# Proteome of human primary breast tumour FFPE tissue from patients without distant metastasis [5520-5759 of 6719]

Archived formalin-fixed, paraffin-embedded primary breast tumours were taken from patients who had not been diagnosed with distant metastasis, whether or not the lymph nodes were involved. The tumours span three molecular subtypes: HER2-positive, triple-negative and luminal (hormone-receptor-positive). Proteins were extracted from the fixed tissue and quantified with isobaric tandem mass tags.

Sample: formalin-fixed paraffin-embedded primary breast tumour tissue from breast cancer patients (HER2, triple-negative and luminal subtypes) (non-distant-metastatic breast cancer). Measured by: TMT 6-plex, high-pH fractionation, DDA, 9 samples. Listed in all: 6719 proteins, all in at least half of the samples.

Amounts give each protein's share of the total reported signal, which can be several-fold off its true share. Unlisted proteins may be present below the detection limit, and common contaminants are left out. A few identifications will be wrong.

Symbol	Protein name	Abundance (ppm)
FBXW11	F-box/WD repeat-containing protein 11	10
APLP2	Amyloid beta precursor like protein 2	10
SHANK2	SH3 and multiple ankyrin repeat domains protein 2	10
FAM210A	Protein FAM210A	10
SZT2	KICSTOR complex protein SZT2	10
MICALL2	MICAL-like protein 2	10
TRAPPC2	Trafficking protein particle complex subunit 2	10
KDM4B	Lysine-specific demethylase 4B	10
NCAPG	Condensin complex subunit 3	10
BET1	BET1 homolog	10
ENTPD2	Ectonucleoside triphosphate diphosphohydrolase 2	10
CCNH	Cyclin-H	10
C2CD2	C2 domain-containing protein 2	10
ISG20L2	Interferon-stimulated 20 kDa exonuclease-like 2	10
HSPE1-MOB4	Protein HSPE1-MOB4	10
CAMKK1	Calcium/calmodulin-dependent protein kinase kinase 1	10
TTI1	TELO2-interacting protein 1 homolog	10
TBC1D22A	TBC1 domain family member 22A	10
NME7	Nucleoside diphosphate kinase homolog 7	10
ORC4	Origin recognition complex subunit 4	10
JMY	Junction-mediating and -regulatory protein	10
ZDHHC6	Palmitoyltransferase ZDHHC6	10
ERF	ETS domain-containing transcription factor ERF	10
IGLV2-11	Immunoglobulin lambda variable 2-11	10
KCTD14	BTB/POZ domain-containing protein KCTD14	10
NOVA2	RNA-binding protein Nova-2	10
HACE1	E3 ubiquitin-protein ligase HACE1	10
NECTIN1	Nectin-1	10
IGKV2D-29	Immunoglobulin kappa variable 2D-29	10
SCAF1	Splicing factor, arginine/serine-rich 19	10
SLC15A4	Solute carrier family 15 member 4	10
RASSF2	Ras association domain-containing protein 2	10
RUNX1	Runt-related transcription factor 1	10
NIPBL	Nipped-B-like protein	10
UBP1	Upstream-binding protein 1	10
KIF11	Kinesin-like protein KIF11	10
CPXM2	Inactive carboxypeptidase-like protein X2	10
TOE1	Target of EGR1 protein 1	9.9
BCL9L	B-cell CLL/lymphoma 9-like protein	9.9
CARD16	Caspase recruitment domain-containing protein 16	9.9
ATP6V0A4	V-type proton ATPase 116 kDa subunit a 4	9.9
FAM8A1	Protein FAM8A1	9.9
CDKN2AIPNL	CDKN2AIP N-terminal-like protein	9.9
TP53	Cellular tumor antigen p53	9.9
HABP2	Factor VII-activating protease	9.9
CDKN1B	Cyclin-dependent kinase inhibitor 1B	9.9
LTC4S	Leukotriene C4 synthase	9.9
DHX32	Putative pre-mRNA-splicing factor ATP-dependent RNA helicase DHX32	9.9
IGHV4-30-2	Immunoglobulin heavy variable 4-30-2	9.9
OMD	Osteomodulin	9.9
HMG20A	High mobility group protein 20A	9.9
CKM	Creatine kinase M-type	9.9
NSMCE1	Non-structural maintenance of chromosomes element 1 homolog	9.9
PREPL	Prolyl endopeptidase-like	9.8
QRSL1	Glutamyl-tRNA(Gln) amidotransferase subunit A, mitochondrial	9.8
TDP2	Tyrosyl-DNA phosphodiesterase 2	9.8
ZDHHC13	Palmitoyltransferase ZDHHC13	9.8
POLA2	DNA polymerase alpha subunit B	9.8
MBOAT1	Membrane-bound glycerophospholipid O-acyltransferase 1	9.8
RANBP9	Ran-binding protein 9	9.8
VPS37B	Vacuolar protein sorting-associated protein 37B	9.8
TBC1D8B	TBC1 domain family member 8B	9.8
STXBP5	Syntaxin-binding protein 5	9.8
PZP	Pregnancy zone protein	9.8
DNAJC5	DnaJ homolog subfamily C member 5	9.7
PAWR	PRKC apoptosis WT1 regulator protein	9.7
CNST	Consortin	9.7
NTHL1	Endonuclease III-like protein 1	9.7
DCTN6	Dynactin subunit 6	9.7
ELF1	ETS-related transcription factor Elf-1	9.7
EOGT	EGF domain-specific O-linked N-acetylglucosamine transferase	9.7
SASH3	SAM and SH3 domain-containing protein 3	9.6
ZNF687	Zinc finger protein 687	9.6
CLN3	Battenin	9.6
MTA3	Metastasis-associated protein MTA3	9.6
HSPB11	Intraflagellar transport protein 25 homolog	9.6
CTDNEP1	CTD nuclear envelope phosphatase 1	9.6
XXYLT1	Xyloside xylosyltransferase 1	9.6
REXO4	RNA exonuclease 4	9.5
GLT8D2	Glycosyltransferase 8 domain-containing protein 2	9.5
PSTPIP2	Proline-serine-threonine phosphatase-interacting protein 2	9.5
MRM2	rRNA methyltransferase 2, mitochondrial	9.5
STK25	Serine/threonine-protein kinase 25	9.5
CDC42EP5	Cdc42 effector protein 5	9.5
SIRT1	NAD-dependent protein deacetylase sirtuin-1	9.5
RRP7A	Ribosomal RNA-processing protein 7 homolog A	9.5
INTS2	Integrator complex subunit 2	9.5
TRAF3IP3	TRAF3-interacting JNK-activating modulator	9.5
WDHD1	WD repeat and HMG-box DNA-binding protein 1	9.5
RAI14	Ankycorbin	9.4
KIAA0930	Uncharacterized protein KIAA0930	9.4
IPO13	Importin-13	9.4
LCN2	Neutrophil gelatinase-associated lipocalin	9.4
DSN1	Kinetochore-associated protein DSN1 homolog	9.4
SMPD2	Sphingomyelin phosphodiesterase 2	9.4
ENPP4	Bis(5'-adenosyl)-triphosphatase ENPP4	9.4
WWP1	NEDD4-like E3 ubiquitin-protein ligase WWP1	9.4
INPP5A	Inositol polyphosphate-5-phosphatase A	9.4
CD93	Complement component C1q receptor	9.4
DDX51	ATP-dependent RNA helicase DDX51	9.4
TANK	TRAF family member-associated NF-kappa-B activator	9.4
RAB5IF	GEL complex subunit OPTI	9.4
B4GAT1	Beta-1,4-glucuronyltransferase 1	9.4
BMP1	Bone morphogenetic protein 1	9.4
TANGO2	Transport and Golgi organization protein 2 homolog	9.4
NUDT14	Uridine diphosphate glucose pyrophosphatase NUDT14	9.4
POLR1F	DNA-directed RNA polymerase I subunit RPA43	9.3
TSEN54	tRNA-splicing endonuclease subunit Sen54	9.3
EIF2AK3	Eukaryotic translation initiation factor 2-alpha kinase 3	9.3
OSBPL3	Oxysterol-binding protein-related protein 3	9.3
ARHGEF6	Rho guanine nucleotide exchange factor 6	9.3
ARRDC1	Arrestin domain-containing protein 1	9.3
PSEN1	Presenilin-1	9.3
SDR16C5	Epidermal retinol dehydrogenase 2	9.3
ASB6	Ankyrin repeat and SOCS box protein 6	9.3
COCH	Cochlin	9.3
CD82	CD82 antigen	9.3
PPP1R37	Protein phosphatase 1 regulatory subunit 37	9.3
SPIN1	Spindlin-1	9.3
CACFD1	Calcium channel flower homolog	9.3
ARL5A	ADP-ribosylation factor-like protein 5A	9.3
FBLL1	RNA 2'-O-methyltransferase FBLL1	9.3
DDX59	Probable ATP-dependent RNA helicase DDX59	9.3
ZNG1B	Zinc-regulated GTPase metalloprotein activator 1B	9.3
NOS3	Nitric oxide synthase 3	9.3
RNF141	RING finger protein 141	9.3
TMEM161A	Transmembrane protein 161A	9.3
PHF1	PHD finger protein 1	9.3
SCYL3	Protein-associating with the carboxyl-terminal domain of ezrin	9.3
RERG	Ras-related and estrogen-regulated growth inhibitor	9.3
H7C1Q1	Cytosolic arginine sensor for mTORC1 subunit 1	9.2
TTN	Titin	9.2
PRKAB2	5'-AMP-activated protein kinase subunit beta-2	9.2
IGFBP3	Insulin-like growth factor-binding protein 3	9.2
ADGRE5	Adhesion G protein-coupled receptor E5	9.2
CRYM	Ketimine reductase mu-crystallin	9.2
GOLGA7	Golgin subfamily A member 7	9.2
COL5A3	Collagen alpha-3(V) chain	9.2
C1orf21	Uncharacterized protein C1orf21	9.2
CABIN1	Calcineurin-binding protein cabin-1	9.2
POP4	Ribonuclease P protein subunit p29	9.2
FBXO6	F-box only protein 6	9.2
BAIAP2L1	BAR/IMD domain-containing adapter protein 2-like 1	9.1
SLC35E1	Solute carrier family 35 member E1	9.1
MNAT1	CDK-activating kinase assembly factor MAT1	9.1
RNF11	RING finger protein 11	9.1
SLC30A1	Proton-coupled zinc antiporter SLC30A1	9.1
SUMF1	Sulfatase-modifying factor 1	9.1
NBEA	Neurobeachin	9.1
CLSTN3	Calsyntenin-3	9.1
GCFC2	Intron Large complex component GCFC2	9.1
AGAP1	Arf-GAP with GTPase, ANK repeat and PH domain-containing protein 1	9.1
RBM15B	Putative RNA-binding protein 15B	9
PLAT	Tissue-type plasminogen activator	9
EHD3	EH domain-containing protein 3	9
CNOT6L	CCR4-NOT transcription complex subunit 6-like	9
TUT4	Terminal uridylyltransferase 4	9
MARS2	Methionine--tRNA ligase, mitochondrial	9
POLR2M	DNA-directed RNA polymerase II subunit GRINL1A, isoforms 4/5	9
ALG9	Alpha-1,2-mannosyltransferase ALG9	8.9
POLR1B	DNA-directed RNA polymerase I subunit RPA2	8.9
NAB2	NGFI-A-binding protein 2	8.9
SELENON	Selenoprotein N	8.9
MAGI1	Membrane-associated guanylate kinase, WW and PDZ domain-containing protein 1	8.9
MAP3K11	Mitogen-activated protein kinase kinase kinase 11	8.9
SPTB	Spectrin beta chain, erythrocytic	8.9
FBXW5	F-box/WD repeat-containing protein 5	8.9
ALPL	Alkaline phosphatase, tissue-nonspecific isozyme	8.9
ABCA3	Phospholipid-transporting ATPase ABCA3	8.9
RPUSD3	Mitochondrial mRNA pseudouridine synthase RPUSD3	8.9
IL18	Interleukin-18	8.9
RNF2	E3 ubiquitin-protein ligase RING2	8.9
MED17	Mediator of RNA polymerase II transcription subunit 17	8.9
GYG2	Glycogenin-2	8.9
C6orf89	Bombesin receptor-activated protein C6orf89	8.8
YRDC	Threonylcarbamoyl-AMP synthase	8.8
ATG2A	Autophagy-related protein 2 homolog A	8.8
UBE3B	Ubiquitin-protein ligase E3B	8.8
BOK	Bcl-2-related ovarian killer protein	8.8
IGHV3-53	Immunoglobulin heavy variable 3-53	8.8
PTRH2	Peptidyl-tRNA hydrolase 2, mitochondrial	8.8
SRPX	Sushi repeat-containing protein SRPX	8.8
POLR3D	DNA-directed RNA polymerase III subunit RPC4	8.8
CERS4	Ceramide synthase 4	8.8
CDYL	Chromodomain Y-like protein	8.8
ANK2	Ankyrin-2	8.8
IRAK1	Interleukin-1 receptor-associated kinase 1	8.7
HLA-E	HLA class I histocompatibility antigen, alpha chain E	8.7
PIH1D1	PIH1 domain-containing protein 1	8.7
KHK	Ketohexokinase	8.7
NGLY1	Peptide-N(4)-(N-acetyl-beta-glucosaminyl)asparagine amidase	8.7
ANKS1A	Ankyrin repeat and SAM domain-containing protein 1A	8.7
ROR2	Tyrosine-protein kinase transmembrane receptor ROR2	8.7
FRMD4A	FERM domain-containing protein 4A	8.7
LONP2	Lon protease homolog 2, peroxisomal	8.7
FUT11	GDP-fucose protein O-fucosyltransferase 4	8.6
KATNA1	Katanin p60 ATPase-containing subunit A1	8.6
RNF170	E3 ubiquitin-protein ligase RNF170	8.6
PPP6R2	Serine/threonine-protein phosphatase 6 regulatory subunit 2	8.6
WDR54	WD repeat-containing protein 54	8.6
NME6	Nucleoside diphosphate kinase 6	8.6
RASAL2	Ras GTPase-activating protein nGAP	8.6
KIF13A	Kinesin-like protein KIF13A	8.6
IP6K1	Inositol hexakisphosphate kinase 1	8.5
SMG5	Nonsense-mediated mRNA decay factor SMG5	8.5
N4BP3	NEDD4-binding protein 3	8.5
FMO5	Flavin-containing monooxygenase 5	8.5
PPFIBP2	Liprin-beta-2	8.5
TRIM5	Tripartite motif-containing protein 5	8.5
AFG2B	ATPase family gene 2 protein homolog B	8.5
TMEM175	Endosomal/lysosomal proton channel TMEM175	8.5
QRICH1	Transcriptional regulator QRICH1	8.5
FXN	Frataxin, mitochondrial	8.5
DNAJC25	DnaJ homolog subfamily C member 25	8.5
AR	Androgen receptor	8.5
SLC41A3	Solute carrier family 41 member 3	8.4
MICAL3	[F-actin]-monooxygenase MICAL3	8.4
SH3TC1	SH3 domain and tetratricopeptide repeat-containing protein 1	8.4
TRAF4	TNF receptor-associated factor 4	8.4
TTC21B	Tetratricopeptide repeat protein 21B	8.4
SLC30A6	Zinc transporter 6	8.4
CCNYL1	Cyclin-Y-like protein 1	8.4
SLC39A10	Zinc transporter ZIP10	8.4
SPATS2	Spermatogenesis-associated serine-rich protein 2	8.4
STAT5B	Signal transducer and activator of transcription 5B	8.4
IGHMBP2	DNA-binding protein SMUBP-2	8.4
POLE4	DNA polymerase epsilon subunit 4	8.4
NCOR1	Nuclear receptor corepressor 1	8.3
K7ESF4	Uncharacterized protein	8.3
AIFM2	Ferroptosis suppressor protein 1	8.3
NAA40	N-alpha-acetyltransferase 40	8.3
HELZ	Probable helicase with zinc finger domain	8.3
PHETA1	Sesquipedalian-1	8.3
SESTD1	SEC14 domain and spectrin repeat-containing protein 1	8.3
DHX35	Probable ATP-dependent RNA helicase DHX35	8.3
LSM1	U6 snRNA-associated Sm-like protein LSm1	8.3
MAP4K1	Mitogen-activated protein kinase kinase kinase kinase 1	8.3
CD2	T-cell surface antigen CD2	8.3
GABARAP	Gamma-aminobutyric acid receptor-associated protein	8.3
IGHV3-48	Immunoglobulin heavy variable 3-48	8.2